**Proteome of the human PL-21 acute myeloid leukemia cell line [1-239 of 5746]**

PL-21 is a human acute myeloid leukemia cell line. Its whole-cell proteome was measured by label-free mass spectrometry as one of a panel of leukemia lines, collected for a study of immunoproteasome dependence in KMT2A-rearranged leukemia.

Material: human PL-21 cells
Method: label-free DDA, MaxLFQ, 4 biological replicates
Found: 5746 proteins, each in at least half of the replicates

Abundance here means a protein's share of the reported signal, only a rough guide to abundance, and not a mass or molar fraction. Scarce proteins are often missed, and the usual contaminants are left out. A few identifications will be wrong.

ACTG1 [P63261]: 1.8%
GAPDH [P04406]: 1.5%
ENO1 [P06733]: 1.2%
EEF1A1/EEF1A1P5 [P68104]: 1.2%
H2BC4/H2BC12/H2BC12L/… [P62807]: 1%
LCP1 [P13796]: 0.98%
P4HB [P07237]: 0.91%
HSP90AB1 [P08238]: 0.9%
PKM [P14618]: 0.87%
H2AC18/H2AC20 [Q6FI13]: 0.84%
ALDOA [P04075]: 0.77%
MPO [P05164]: 0.76%
HSPA8 [P11142]: 0.74%
FLNA [P21333]: 0.7%
TUBB [P07437]: 0.7%
CALR [P27797]: 0.7%
MYH9 [P35579]: 0.65%
TUBA1B [P68363]: 0.62%
EEF2 [P13639]: 0.62%
HNRNPA2B1 [P22626]: 0.6%
TPI1 [P60174]: 0.54%
MSN [P26038]: 0.52%
LDHB [P07195]: 0.48%
HSPD1 [P10809]: 0.48%
NCL [P19338]: 0.47%
ACTN4 [O43707]: 0.45%
H1-2 [P16403]: 0.44%
H4C1 [P62805]: 0.43%
TPM3 [P06753]: 0.43%
FASN [P49327]: 0.42%
ARHGDIB [P52566]: 0.41%
CFL1 [P23528]: 0.4%
PGK1 [P00558]: 0.4%
PPIA [P62937]: 0.39%
TKT [P29401]: 0.34%
HSPA5 [P11021]: 0.34%
PRKDC [P78527]: 0.34%
HSP90AA1 [P07900]: 0.33%
NPM1 [P06748]: 0.32%
PDIA3 [P30101]: 0.32%
HNRNPK [P61978]: 0.32%
LDHA [P00338]: 0.31%
HSPA9 [P38646]: 0.31%
H3C15 [Q71DI3]: 0.3%
TLN1 [Q9Y490]: 0.28%
YWHAE [P62258]: 0.28%
PFN1 [P07737]: 0.28%
CLTC [Q00610]: 0.28%
LRPPRC [P42704]: 0.27%
GPI [P06744]: 0.26%
H1-5 [P16401]: 0.26%
PRDX1 [Q06830]: 0.26%
MDH2 [P40926]: 0.25%
TAGLN2 [P37802]: 0.25%
HNRNPA1 [P09651]: 0.25%
HSP90B1 [P14625]: 0.24%
HNRNPU [Q00839]: 0.24%
IPO5 [O00410]: 0.24%
TMSB4X [P62328]: 0.24%
HNRNPM [P52272]: 0.23%
CORO1A [P31146]: 0.23%
LYZ [P61626]: 0.21%
LMNB1 [P20700]: 0.21%
HSPH1 [Q92598]: 0.21%
YWHAZ [P63104]: 0.2%
CANX [P27824]: 0.2%
PCNA [P12004]: 0.19%
PTBP1 [P26599]: 0.19%
STIP1 [P31948]: 0.19%
CCT8 [P50990]: 0.19%
EIF4A1 [P60842]: 0.19%
CCT2 [P78371]: 0.19%
PGD [P52209]: 0.19%
DDX5 [P17844]: 0.18%
NME2 [P22392]: 0.18%
ATP5F1B [P06576]: 0.17%
CTSG [P08311]: 0.17%
HSPA1A [V9GZ37]: 0.17%
CCT3 [P49368]: 0.17%
SND1 [Q7KZF4]: 0.17%
CSE1L [P55060]: 0.17%
VCP [P55072]: 0.16%
ATP5F1A [P25705]: 0.16%
HNRNPC [P07910]: 0.16%
PCBP1 [Q15365]: 0.16%
CAP1 [Q01518]: 0.16%
HNRNPA3 [P51991]: 0.16%
KPNB1 [Q14974]: 0.15%
LGALS1 [P09382]: 0.15%
CCT5 [P48643]: 0.15%
EIF3A [Q14152]: 0.15%
IQGAP1 [P46940]: 0.15%
UBA1 [P22314]: 0.15%
TCP1 [P17987]: 0.15%
AK2 [P54819]: 0.15%
RBBP4 [Q09028]: 0.15%
CAT [P04040]: 0.15%
AHNAK [Q09666]: 0.15%
RPN1 [P04843]: 0.15%
HNRNPH1 [P31943]: 0.15%
HNRNPL [P14866]: 0.15%
ANXA6 [E5RK69]: 0.15%
PHB1 [P35232]: 0.14%
CLIC1 [O00299]: 0.14%
RPS4X [P62701]: 0.14%
VIM [P08670]: 0.14%
VCL [P18206]: 0.14%
TALDO1 [P37837]: 0.14%
CCT6A [P40227]: 0.14%
EIF5A/EIF5AL1 [P63241]: 0.14%
TPT1 [P13693]: 0.14%
RPS3 [P23396]: 0.14%
CCT4 [P50991]: 0.14%
PTPN6 [P29350]: 0.14%
HMGB1/HMGB1P1 [P09429]: 0.14%
HNRNPD [Q14103]: 0.14%
ILF3 [Q12906]: 0.14%
YWHAG [P61981]: 0.14%
XRCC6 [P12956]: 0.14%
MNDA [P41218]: 0.14%
RPS3A [P61247]: 0.14%
SFPQ [P23246]: 0.14%
PARK7 [Q99497]: 0.14%
PGAM1 [P18669]: 0.13%
CALM1 [E7EMB3]: 0.13%
SLC25A6 [P12236]: 0.13%
TPP2 [P29144]: 0.13%
PABPC1 [P11940]: 0.13%
ACLY [P53396]: 0.13%
RPS27A [P62979]: 0.13%
XRCC5 [P13010]: 0.13%
RPLP0/RPLP0P6 [P05388]: 0.13%
TRIM28 [Q13263]: 0.13%
DHX9 [Q08211]: 0.13%
SERBP1 [Q8NC51]: 0.13%
IDH1 [O75874]: 0.13%
HMGB2 [P26583]: 0.13%
SPTAN1 [Q13813]: 0.13%
HADHA [P40939]: 0.13%
MCM6 [Q14566]: 0.13%
EEF1D [P29692]: 0.13%
MCM3 [P25205]: 0.13%
MDH1 [P40925]: 0.13%
RPL6 [Q02878]: 0.13%
KHSRP [Q92945]: 0.12%
RPL3 [P39023]: 0.12%
ACTN1 [P12814]: 0.12%
MTHFD1 [P11586]: 0.12%
STMN1 [P16949]: 0.12%
RACK1 [P63244]: 0.12%
PAICS [P22234]: 0.12%
PRTN3 [P24158]: 0.12%
PDIA4 [P13667]: 0.12%
DYNC1H1 [Q14204]: 0.12%
RPLP2 [P05387]: 0.12%
CCT7 [Q99832]: 0.12%
YARS1 [P54577]: 0.12%
SPTBN1 [Q01082]: 0.12%
SERPINB1 [P30740]: 0.12%
EIF4G1 [Q04637]: 0.12%
SYNCRIP [O60506]: 0.12%
TUFM [P49411]: 0.12%
PDIA6 [Q15084]: 0.11%
WDR1 [O75083]: 0.11%
RPS19 [P39019]: 0.11%
HNRNPR [O43390]: 0.11%
EEF1G [P26641]: 0.11%
ATP1A1 [P05023]: 0.11%
ACTR3 [P61158]: 0.11%
GANAB [Q14697]: 0.11%
HDGF [P51858]: 0.11%
RPS5 [P46782]: 0.11%
RPS2 [P15880]: 0.11%
FKBP4 [Q02790]: 0.11%
RAN [P62826]: 0.11%
MATR3 [A8MXP9]: 0.11%
HSPA4 [P34932]: 0.11%
PTMA [P06454]: 0.11%
GSTP1 [P09211]: 0.11%
AHCY [P23526]: 0.11%
RPL15 [P61313]: 0.1%
AARS1 [P49588]: 0.1%
PDCD6IP [Q8WUM4]: 0.1%
EPRS1 [P07814]: 0.1%
RPL8 [P62917]: 0.1%
YWHAB [P31946]: 0.1%
MOB4 [Q9Y3A3]: 0.1%
RPL4 [P36578]: 0.1%
MCM4 [P33991]: 0.1%
IMPDH2 [P12268]: 0.1%
ANP32A [P39687]: 0.1%
CDC42 [P60953]: 0.099%
PRDX6 [P30041]: 0.099%
S100A11 [P31949]: 0.099%
PPIB [P23284]: 0.098%
SNRNP200 [O75643]: 0.098%
RHOA [P61586]: 0.098%
PPP2R1A [P30153]: 0.097%
RPL12 [P30050]: 0.097%
PA2G4 [Q9UQ80]: 0.096%
IDH2 [P48735]: 0.096%
VARS1 [P26640]: 0.096%
PARP1 [P09874]: 0.096%
PHB2 [Q99623]: 0.095%
RPL7A [P62424]: 0.095%
MCM7 [P33993]: 0.095%
DDX39B [Q13838]: 0.094%
SHMT2 [P34897]: 0.094%
PRDX2 [P32119]: 0.094%
RPS12 [P25398]: 0.094%
RPSA [P08865]: 0.093%
RPL7 [P18124]: 0.092%
ITGB2 [P05107]: 0.092%
RPL5 [P46777]: 0.092%
HNRNPF [P52597]: 0.092%
NUDC [Q9Y266]: 0.091%
RPL11 [P62913]: 0.091%
CAPZB [P47756]: 0.091%
RPS13 [P62277]: 0.09%
PRPF8 [Q6P2Q9]: 0.089%
SF3B1 [O75533]: 0.088%
IMMT [Q16891]: 0.087%
TOP2B [Q02880]: 0.087%
ARHGEF2 [Q92974]: 0.087%
TXN [P10599]: 0.085%
LAMP1 [P11279]: 0.084%
ACTC1/ACTA1 [P68032]: 0.084%
MYL6 [P60660]: 0.084%
RPS18 [P62269]: 0.083%
RAC2 [P15153]: 0.082%
PSME1 [Q06323]: 0.081%
MACROH2A1 [O75367]: 0.079%
RNH1 [P13489]: 0.078%
DUT [P33316]: 0.078%
DDX3X [O00571]: 0.078%
ZYX [Q15942]: 0.078%
RPS10-NUDT3 [S4R435]: 0.078%
HYOU1 [Q9Y4L1]: 0.078%
SSB [P05455]: 0.078%

Myeloperoxidase, the main enzyme of azurophil granules in myeloid cells, ranks among the dozen most abundant proteins. This places PL-21 among the granulocytic-type myeloid lines.